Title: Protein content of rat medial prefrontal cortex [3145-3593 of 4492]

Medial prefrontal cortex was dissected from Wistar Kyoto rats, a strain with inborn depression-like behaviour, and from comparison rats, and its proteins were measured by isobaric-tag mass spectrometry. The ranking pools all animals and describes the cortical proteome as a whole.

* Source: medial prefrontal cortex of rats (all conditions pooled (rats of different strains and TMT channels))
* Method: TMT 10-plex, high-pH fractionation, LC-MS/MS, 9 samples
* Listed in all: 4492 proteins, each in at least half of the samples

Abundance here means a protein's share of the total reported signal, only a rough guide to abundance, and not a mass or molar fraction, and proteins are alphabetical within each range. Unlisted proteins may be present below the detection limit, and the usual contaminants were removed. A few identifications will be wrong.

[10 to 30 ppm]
* Aadat Kynurenine/alpha-aminoadipate aminotransferase, mitochondrial
* Abcb6 ATP-binding cassette sub-family B member 6
* Abcd3 ATP-binding cassette sub-family D member 3
* Abl2 Tyrosine-protein kinase
* Acaa1a/Acaa1b 3-ketoacyl-CoA thiolase A, peroxisomal
* Acadm Medium-chain specific acyl-CoA dehydrogenase, mitochondrial
* Acap3 Arf-GAP with coiled-coil, ANK repeat and PH domain-containing protein
* Adam10 Disintegrin and metalloproteinase domain-containing protein 10
* Adcy2 Adenylate cyclase type 2
* Adgrb2 Adhesion G protein-coupled receptor B2
* Ago2 Protein argonaute-2
* Agpat1 1-acyl-sn-glycerol-3-phosphate acyltransferase
* Aif1 Allograft inflammatory factor 1
* Aldh1a1 Aldehyde dehydrogenase 1A1
* Alpl Alkaline phosphatase, tissue-nonspecific isozyme
* Amer2 APC membrane recruitment protein 2
* Amz2 Archaemetzincin-2
* Anapc1 Anaphase promoting complex subunit 1
* Anapc2 Anaphase-promoting complex subunit 2
* Ankrd46 Ankyrin repeat domain-containing protein 46
* Ankrd63
* Anp32e Acidic leucine-rich nuclear phosphoprotein 32 family member E
* Anpep Aminopeptidase N
* Ap1g2 Junctophilin
* Apbb1 Amyloid beta precursor protein binding family B member 1
* Apoa2 Apolipoprotein A-II
* Apoa4 Apolipoprotein A-IV
* Apod Apolipoprotein D
* Apool MICOS complex subunit
* Appl2 DCC-interacting protein 13-beta
* Arih2 E3 ubiquitin-protein ligase ARIH2
* Arl6ip1 ADP-ribosylation factor like GTPase 6 interacting protein 1
* Armcx3 Armadillo repeat-containing X-linked protein 3
* Ascl3 TMEM9 domain family, member B
* Ash2l ASH2 like histone lysine methyltransferase complex subunit
* Asic2 Acid-sensing ion channel 2
* Asphd2 Aspartate beta-hydroxylase domain-containing protein 2
* Atcay Caytaxin
* Atg16l1 Autophagy-related protein 16-1
* Atg4c Cysteine protease
* Atp6ap2 Renin receptor
* Babam2 BRISC and BRCA1-A complex member 2
* Bag3
* Bag4
* Bcar1 Breast cancer anti-estrogen resistance protein 1
* Bcat2 Branched-chain-amino-acid aminotransferase, mitochondrial
* Bcr Breakpoint cluster region protein
* Bcs1l
* Bgn Biglycan
* Bicd2 Bicaudal D homolog 2 (Drosophila), isoform CRA_a
* Bmpr2 receptor protein serine/threonine kinase
* Bola1 BolA-like protein 1
* Borcs6 BLOC-1-related complex subunit 6
* Brcc3 Lys-63-specific deubiquitinase BRCC36
* Brinp2 BMP/retinoic acid-inducible neural-specific protein 2
* C1h11orf58 Small acidic protein
* Cab39l Calcium binding protein 39-like
* Camlg Guided entry of tail-anchored proteins factor CAMLG
* Carmil2 Capping protein regulator and myosin 1 linker 2
* Cars2 Probable cysteine--tRNA ligase, mitochondrial
* Cbl E3 ubiquitin-protein ligase CBL
* Cbln2 Cerebellin-2
* Cc2d1b Coiled-coil and C2 domain-containing protein 1B
* Ccdc25 Coiled-coil domain-containing protein 25
* Ccdc28a Coiled-coil domain containing 28A
* Ccdc47 PAT complex subunit CCDC47
* Ccdc50 Coiled-coil domain-containing protein 50
* Ccn3 CCN family member 3
* Cd151 CD151 antigen
* Cdc16 CDC16 cell division cycle 16 homolog (S. cerevisiae)
* Cdh18 Cadherin 18
* Cdh6 Cadherin-6
* Cers1 Growth differentiation factor 1
* Cfap418 Cilia- and flagella-associated protein 418
* Chm Rab proteins geranylgeranyltransferase component A 1
* Chmp7 Charged multivesicular body protein 7
* Chp1 Calcineurin B homologous protein 1
* Chrna4 Neuronal acetylcholine receptor subunit alpha-4
* Ciao3 Cytosolic iron-sulfur assembly component 3
* Cirbp Cold-inducible RNA-binding protein
* Clpx ATP-dependent clpX-like chaperone, mitochondrial
* Cnbp CCHC-type zinc finger nucleic acid binding protein
* Cnot3 CCR4-NOT transcription complex, subunit 3
* Cntnap4 Contactin associated protein family member 4
* Col6a1 Collagen alpha-1(VI) chain
* Cops8 COP9 signalosome complex subunit 8
* Coq5 2-methoxy-6-polyprenyl-1,4-benzoquinol methylase, mitochondrial
* Coq8a Atypical kinase COQ8A, mitochondrial
* Coq8b Atypical kinase COQ8B, mitochondrial
* Cox7c Cytochrome c oxidase subunit 7C, mitochondrial
* Cpne3 Copine 3
* Cryl1 Lambda-crystallin homolog
* Cryz Quinone oxidoreductase
* Cspg4 Chondroitin sulfate proteoglycan 4
* Dap3 Small ribosomal subunit protein mS29
* Dapk1 Death-associated protein kinase 1
* Dapk3 Death-associated protein kinase 3
* Dazap1 DAZ-associated protein 1
* Dcx Neuronal migration protein doublecortin
* Dcxr L-xylulose reductase
* Decr1 2,4-dienoyl-CoA reductase [(3E)-enoyl-CoA-producing], mitochondrial
* Dennd4b DENN domain containing 4B
* Dgkq Diacylglycerol kinase theta
* Dguok Deoxyguanosine kinase
* Dhrs11 Dehydrogenase/reductase SDR family member 11
* Dhrs7b Dehydrogenase/reductase SDR family member 7B
* Dhx36 ATP-dependent DNA/RNA helicase DHX36
* Dkc1 H/ACA ribonucleoprotein complex subunit DKC1
* Dnajb2 LOC689593 protein
* Dnajc13 DnaJ heat shock protein family (Hsp40) member C13
* Dpm1 Dolichol-phosphate mannosyltransferase subunit 1
* Dr1 Protein Dr1
* Eif2a Eukaryotic translation initiation factor 2A
* Eif2b3 Translation initiation factor eIF2B subunit gamma
* Eif2b5 Translation initiation factor eIF2B subunit epsilon
* Eif3m Eukaryotic translation initiation factor 3 subunit M
* Eif4e Eukaryotic translation initiation factor 4E
* Eif6 Eukaryotic translation initiation factor 6
* Elp2 Elongator complex protein 2
* Endod1 Endonuclease domain containing 1
* Enpp5 Ectonucleotide pyrophosphatase/phosphodiesterase family member 5
* Entpd2 Ectonucleoside triphosphate diphosphohydrolase 2
* Exoc6b Exocyst complex component
* F1LU03 Glyceraldehyde-3-phosphate dehydrogenase
* F7FA68
* Fam210a Protein FAM210A
* Fermt3 FERM domain containing kindlin 3
* Ferry3 FERRY endosomal RAB5 effector complex subunit 3
* Fgd4 FYVE, RhoGEF and PH domain-containing protein 4
* Fibp Fibp protein
* Flnc Filamin-C
* Fmn2 Formin 2
* Fubp3 Far upstream element binding protein 3
* Fxyd6 FXYD domain-containing ion transport regulator 6
* Gabrb3 Gamma-aminobutyric acid receptor subunit beta-3
* Galk1 Galactokinase
* Galnt2 Polypeptide N-acetylgalactosaminyltransferase
* Garnl3 GTPase activating Rap/RanGAP domain-like 3
* Gatc Glutamyl-tRNA(Gln) amidotransferase subunit C, mitochondrial
* Gatm Glycine amidinotransferase, mitochondrial
* Gba2 Non-lysosomal glucosylceramidase
* Gbf1 Golgi brefeldin A resistant guanine nucleotide exchange factor 1
* Gfer FAD-linked sulfhydryl oxidase ALR
* Gfm2 Ribosome-releasing factor 2, mitochondrial
* Gfpt1 Glutamine--fructose-6-phosphate aminotransferase [isomerizing] 1
* Ggps1 Geranylgeranyl pyrophosphate synthase
* Gipc1 PDZ domain-containing protein GIPC1
* Gna12 Guanine nucleotide-binding protein subunit alpha-12
* Golgb1 Golgin B1
* Gpc4 Glypican 4
* Gpr162 G protein-coupled receptor 162
* Gpx1 Glutathione peroxidase 1
* Grb14 Growth factor receptor-bound protein 14
* Grm8 Metabotropic glutamate receptor 8
* H1f10 H1.10 linker histone
* Hba-a3 Hemoglobin alpha, adult chain 3
* Hccs Holocytochrome c-type synthase
* Hdac2 Histone deacetylase
* Hdac5 Histone deacetylase
* Hebp2 Heme-binding protein 2
* Hectd1 E3 ubiquitin-protein ligase
* Hecw1 HECT-type E3 ubiquitin transferase
* Hecw2 HECT-type E3 ubiquitin transferase
* Herc1 HECT and RLD domain containing E3 ubiquitin protein ligase family member 1
* Hid1 HID1 domain containing
* Hist3h2bb Histone H2B
* Hmgb2 High mobility group protein B2
* Hook1 Hook microtubule-tethering protein 1
* Hscb Iron-sulfur cluster co-chaperone protein HscB
* Hsd17b8 (3R)-3-hydroxyacyl-CoA dehydrogenase
* Htatip2 Protein HTATIP2
* Igf2r Cation-independent mannose-6-phosphate receptor
* Igfbp7 Insulin-like growth factor binding protein 7
* Iglon5 IgLON family member 5
* Igsf1 Immunoglobulin superfamily member 1
* Ilkap Integrin-linked kinase-associated serine/threonine phosphatase 2C
* Inpp5f Inositol polyphosphate-5-phosphatase F
* Ipo11
* Irak1 Interleukin-1 receptor-associated kinase 1
* Isoc2b Isochorismatase domain containing 2b
* Itch E3 ubiquitin-protein ligase
* Itga1 Integrin alpha-1
* Jagn1 Protein jagunal homolog 1
* Jam2
* Jcad Junctional cadherin 5 associated
* Jpt1 Jupiter microtubule associated homolog 1
* Kcnj4 Inward rectifier potassium channel 4
* Kit Tyrosine-protein kinase receptor
* Klc4 Kinesin light chain 4
* Kndc1 Kinase non-catalytic C-lobe domain-containing protein 1
* Lama2 Laminin subunit alpha 2
* Lamp1 Lysosome-associated membrane glycoprotein 1
* Lamp2 Lysosome-associated membrane glycoprotein 2
* Lamtor2
* Larp7 La-related protein 7
* Lgals5/Lgals9 Galectin-5
* Lgi3 Leucine-rich repeat LGI family, member 3
* Lias Lipoyl synthase, mitochondrial
* Limd2 LIM domain-containing protein 2
* Lmtk2 Serine/threonine-protein kinase LMTK2
* LOC100912059 Ubiquitin carboxyl-terminal hydrolase
* LOC681355
* Lpcat4 Lysophosphatidylcholine acyltransferase 4
* Lrrtm1 Leucine-rich repeat transmembrane neuronal protein 1
* Lrsam1 Leucine rich repeat and sterile alpha motif containing 1
* Lsm14b LSM family member 14B
* Lysmd1 LysM and putative peptidoglycan-binding domain-containing protein 1
* Lyst Lysosomal trafficking regulator
* M0R6W5
* Mars2 Methionine--tRNA ligase, mitochondrial
* Mb21d2 Nucleotidyltransferase MB21D2
* Mblac2 Acyl-coenzyme A thioesterase MBLAC2
* Mbnl2 Muscleblind-like protein 2
* Mcat Malonyl-CoA-acyl carrier protein transacylase
* Mcee Methylmalonyl CoA epimerase
* Mctp1 Multiple C2 and transmembrane domain-containing protein 1
* Mef2c Myocyte-specific enhancer factor 2C
* Megf9 Multiple epidermal growth factor-like domains protein 9
* Mertk Tyrosine-protein kinase Mer
* Micu3 Calcium uptake protein 3, mitochondrial
* Miga2 Mitoguardin 2
* Mix23 Protein MIX23
* Mlycd Malonyl-CoA decarboxylase, mitochondrial
* Mmp17 Matrix metallopeptidase 17
* Mob1a MOB kinase activator 1A
* Morn4 MORN repeat-containing protein 4
* Mpdz Multiple PDZ domain protein
* Mrpl11 Large ribosomal subunit protein uL11m
* Mrpl22 Large ribosomal subunit protein uL22m
* Mrpl40 Large ribosomal subunit protein mL40
* Mrps11 Mitochondrial ribosomal protein S11
* Mrps2 Mitochondrial ribosomal protein S2
* Mrps7 Small ribosomal subunit protein uS7m
* Msrb2 Methionine-R-sulfoxide reductase B2, mitochondrial
* Mta2 Metastasis-associated gene family, member 2
* Mtcl1 Microtubule crosslinking factor 1
* Mtpn Myotrophin
* Napepld N-acyl-phosphatidylethanolamine-hydrolyzing phospholipase D
* Naprt Nicotinate phosphoribosyltransferase
* Nat14
* Nat8l N-acetylaspartate synthetase
* Ncbp1 Nuclear cap-binding protein subunit 1
* Ncln BOS complex subunit NCLN
* Ncoa7 Nuclear receptor coactivator 7
* Ndrg3 Protein NDRG3
* Ndufa11 NADH dehydrogenase [ubiquinone] 1 alpha subcomplex subunit 11
* Ndufaf7 Protein arginine methyltransferase NDUFAF7, mitochondrial
* Niban2 Protein Niban 2
* Nipal3 NIPA-like domain containing 3
* Nlrx1 NLR family member X1
* Noct Nocturnin
* Npdc1 Neural proliferation, differentiation and control, 1
* Nsun2 tRNA (cytosine(34)-C(5))-methyltransferase
* Nucb2 Nucleobindin-2
* Nudt4 Diphosphoinositol polyphosphate phosphohydrolase 2
* Nufip2 Nuclear FMR1 interacting protein 2
* Nup205 Nucleoporin 205
* Nup85 Nuclear pore complex protein Nup85
* Odr4 Protein odr-4 homolog
* Optn Optineurin
* Otud4 ubiquitinyl hydrolase 1
* Otud7a ubiquitinyl hydrolase 1
* Otulin ubiquitinyl hydrolase 1
* Oxa1l OXA1L, mitochondrial inner membrane protein
* Oxsr1 Serine/threonine-protein kinase OSR1
* Pak5 Serine/threonine-protein kinase PAK 5
* Pbrm1 Polybromo 1
* Pcdh8 Protocadherin-8
* Pcdhgb5
* Pcsk1 Neuroendocrine convertase 1
* Pcyt1a Choline-phosphate cytidylyltransferase A
* Pdcd10 Programmed cell death protein 10
* Pde10a cAMP and cAMP-inhibited cGMP 3',5'-cyclic phosphodiesterase 10A
* Pde4dip Myomegalin
* Pds5b Sister chromatid cohesion protein PDS5 homolog B
* Pex19 Peroxisomal biogenesis factor 19
* Pgm2 Phosphoglucomutase 2
* Phospho1 Phosphoethanolamine/phosphocholine phosphatase 1
* Pigs GPI-anchor transamidase component PIGS
* Pik3r2 Phosphatidylinositol 3-kinase regulatory subunit beta
* Pitpnb Phosphatidylinositol transfer protein beta isoform
* Pkn1 Serine/threonine-protein kinase N1
* Plcb3 1-phosphatidylinositol 4,5-bisphosphate phosphodiesterase beta-3
* Plpbp Pyridoxal phosphate homeostasis protein
* Pnma2 PNMA family member 2
* Pnpla6 Patatin-like phospholipase domain containing 6
* Pofut2 GDP-fucose protein O-fucosyltransferase 2
* Poldip3 DNA polymerase delta interacting protein 3
* Ppat Amidophosphoribosyltransferase
* Ppox Amine oxidase
* Ppp1r12c Protein phosphatase 1 regulatory subunit
* Ppp1r14a Protein phosphatase 1 regulatory subunit 14A
* Ppp1r1b Protein phosphatase 1 regulatory subunit 1B
* Ppp4r4 Protein phosphatase 4, regulatory subunit 4
* Ppt1 Palmitoyl-protein thioesterase 1
* Pptc7 Protein phosphatase
* Prkab2 5'-AMP-activated protein kinase subunit beta-2
* Prkag2 Protein kinase AMP-activated non-catalytic subunit gamma 2
* Prpf38b Pre-mRNA-splicing factor 38B
* Prpf6 Pre-mRNA-processing factor 6
* Prtfdc1
* Ptgr2 Prostaglandin reductase 2
* Q642A4 UPF0598 protein C8orf82 homolog
* Rab15 Ras-related protein Rab-15
* Rabgap1l RAB GTPase activating protein 1-like
* Rabggtb Geranylgeranyl transferase type-2 subunit beta
* Raf1 RAF proto-oncogene serine/threonine-protein kinase
* Ranbp10 RAN binding protein 10
* Rap2c Ras-related protein Rap-2
* Rapgef5 Rap guanine nucleotide exchange factor 5
* Raph1 Ras association (RalGDS/AF-6) and pleckstrin homology domains 1
* Rasgef1a RasGEF domain family, member 1A
* Rasgrp1 RAS guanyl-releasing protein 1
* Rbm12 RNA-binding protein 12
* Rbm25l1
* Rdh14 Retinol dehydrogenase 14
* Rgs12 Regulator of G-protein signaling 12
* Rhof Ras homolog family member F, filopodia associated
* Rlbp1 Retinaldehyde-binding protein 1
* Rmc1 Regulator of MON1-CCZ1 complex
* Rmdn1 Regulator of microtubule dynamics protein 1
* Rmnd1 Required for meiotic nuclear division 1 homolog
* Rnf114 E3 ubiquitin-protein ligase RNF114
* Rnf123 E3 ubiquitin-protein ligase RNF123
* Rnf31 RBR-type E3 ubiquitin transferase
* Rpap3 RNA polymerase II-associated protein 3
* Rpl27a Large ribosomal subunit protein uL15
* Rpl9 Large ribosomal subunit protein uL6
* Rps6ka3 Ribosomal protein S6 kinase
* Rps6ka4 Ribosomal protein S6 kinase
* Rrm2b ribonucleoside-diphosphate reductase
* Rsrc2 Arginine/serine-rich coiled-coil protein 2
* RT1-A2 RT1 class I histocompatibility antigen, AA alpha chain
* Rtca RNA 3'-terminal phosphate cyclase
* Rtn4rl2 Reticulon-4 receptor-like 2
* Rwdd1 RWD domain-containing protein 1
* S100a16
* S100a9 Protein S100-A9
* Samd9 Sterile alpha motif domain containing 9
* Sar1a small monomeric GTPase
* Sart1 U4/U6.U5 tri-snRNP-associated protein 1
* Sbds Ribosome maturation protein SBDS
* Scaf8 SR-related CTD-associated factor 8
* Scamp3 Secretory carrier-associated membrane protein
* Scn1a Sodium channel protein type 1 subunit alpha
* Scn4b Sodium channel regulatory subunit beta-4
* Scn8a Sodium channel protein type 8 subunit alpha
* Scyl1 N-terminal kinase-like protein
* Sdc3 Syndecan-3
* Sec11c Signal peptidase complex catalytic subunit SEC11C
* Sec13 Protein SEC13 homolog
* Sec23ip SEC23-interacting protein
* Sel1l Protein sel-1 homolog 1
* Sema4d Semaphorin 4D
* Sepsecs
* Serpinc1 Antithrombin-III
* Sf3a3 Splicing factor 3a, subunit 3
* Skic8 Superkiller complex protein 8
* Slc14a1 Urea transporter 1
* Slc1a3 Excitatory amino acid transporter 1
* Slc1a4
* Slc25a23 Mitochondrial adenyl nucleotide antiporter SLC25A23
* Slc39a6 Zinc transporter ZIP6
* Slc4a3 Anion exchange protein 3
* Slc7a5 Large neutral amino acids transporter small subunit 1
* Sltm SAFB-like transcription modulator
* Smarca2 SWI/SNF related, matrix associated, actin dependent regulator of chromatin, subfamily a, member 2
* Smpd1 Sphingomyelin phosphodiesterase
* Smu1 WD40 repeat-containing protein SMU1
* Snrk SNF-related serine/threonine-protein kinase
* Snrpd3 Small nuclear ribonucleoprotein Sm D3
* Snx32 Sorting nexin
* Sorcs3 VPS10 domain-containing receptor SorCS3
* Sos1 SOS Ras/Rac guanine nucleotide exchange factor 1
* Spast Spastin
* Spata2 Spermatogenesis-associated protein 2
* Spats2 Spermatogenesis associated, serine-rich 2
* Speg Striated muscle-specific serine/threonine-protein kinase
* Sphk2
* Sphkap A-kinase anchor protein SPHKAP
* Spin1 Spindlin-1
* Sqor Sulfide:quinone oxidoreductase, mitochondrial
* Sqstm1 Sequestosome-1
* Sra1 Steroid receptor RNA activator 1
* Srpk1 SRSF protein kinase 1
* Srsf10 Serine/arginine-rich splicing factor 10
* Stat5b/Stat5a Signal transducer and activator of transcription 5B
* Stau1 Double-stranded RNA-binding protein Staufen homolog 1
* Steap3 Metalloreductase STEAP3
* Stmn4 Stathmin-4
* Stx18 Syntaxin-18
* Surf1 Surfeit locus protein 1
* Tab1 TGF-beta-activated kinase 1 and MAP3K7-binding protein 1
* Taf15 TATA-box binding protein associated factor 15
* Tbcel Tubulin-specific chaperone cofactor E-like protein
* Tbck TBC1 domain containing kinase
* Tbrg4 FAST kinase domain-containing protein 4
* Timm13 Mitochondrial import inner membrane translocase subunit Tim13
* Timm50 Mitochondrial import inner membrane translocase subunit TIM50
* Tk2 Thymidine kinase 2, mitochondrial
* Tkfc Triokinase/FMN cyclase
* Tmed2 Transmembrane emp24 domain-containing protein 2
* Tmem143 Transmembrane protein 143
* Tmem63b Transmembrane protein 63B
* Tns3 Tensin 3
* Tpbg Trophoblast glycoprotein
* Trappc11 Trafficking protein particle complex subunit 11
* Trappc12 Trafficking protein particle complex subunit 12
* Trappc6b Trafficking protein particle complex subunit 6B
* Triap1 TP53 regulated inhibitor of apoptosis 1
* Trip11 Thyroid hormone receptor interactor 11
* Trmu Mitochondrial tRNA-specific 2-thiouridylase 1
* Tsc1 Hamartin
* Tsc22d2 TSC22 domain family, member 2
* Tspan13/Tspan31 Tetraspanin-13
* Tstd3 Thiosulfate sulfurtransferase like domain containing 3
* Ttbk1 non-specific serine/threonine protein kinase
* Ttl Tubulin--tyrosine ligase
* Ttr Transthyretin
* U2surp U2 snRNP-associated SURP domain containing
* Uap1l1 UDP-N-acetylhexosamine pyrophosphorylase-like protein 1
* Ube2f NEDD8-conjugating enzyme UBE2F
* Ube2g2 Ubiquitin-conjugating enzyme E2G 2
* Ube2q1 E2 ubiquitin-conjugating enzyme
* Ubtf Nucleolar transcription factor 1
* Ubxn6 UBX domain-containing protein 6
* Uckl1 Uridine-cytidine kinase
* Upf2 UPF2, regulator of nonsense mediated mRNA decay
* Usp19 Ubiquitin carboxyl-terminal hydrolase 19
* Usp25 Ubiquitin carboxyl-terminal hydrolase
* Usp31 ubiquitinyl hydrolase 1
* Vamp8 Vesicle-associated membrane protein 8
* Vps37b VPS37B subunit of ESCRT-I
* Vps39 VPS39 subunit of HOPS complex
* Vwa1 von Willebrand factor A domain-containing protein 1
* Wars2 tryptophan--tRNA ligase
* Washc1 WASH complex subunit 1
* Washc5 WASH complex subunit 5
* Wdr18 WD repeat-containing protein 18
* Wdr91 WD repeat-containing protein 91
* Xpo5 Exportin-5
* Zc3h7b Zinc finger CCCH-type containing 7B
* Zfand2b AN1-type zinc finger protein 2B
* Zfp207 RCG33491, isoform CRA_b
* Zfp326 DBIRD complex subunit ZNF326
* Zfp512 Zinc finger protein 512
* Zng1 Zinc-regulated GTPase metalloprotein activator 1
* Zswim8 Zinc finger, SWIM-type containing 8
* Zyx Zyxin